# Zea mays PSAN Photosystem I reaction center subunit N, chloroplastic

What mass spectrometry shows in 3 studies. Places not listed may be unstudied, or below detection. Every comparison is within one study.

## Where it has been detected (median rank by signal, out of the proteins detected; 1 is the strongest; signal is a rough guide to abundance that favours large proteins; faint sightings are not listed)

  leaf (Zea mays with Bipolaris maydis); no. 50 of 680 (1 study)
  leaf; no. 800 of 1200 (1 study)

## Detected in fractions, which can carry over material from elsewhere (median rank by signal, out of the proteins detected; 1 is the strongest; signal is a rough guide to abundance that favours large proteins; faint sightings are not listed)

  leaf, depleted of abundant proteins; no. 160 of 2100 (1 study)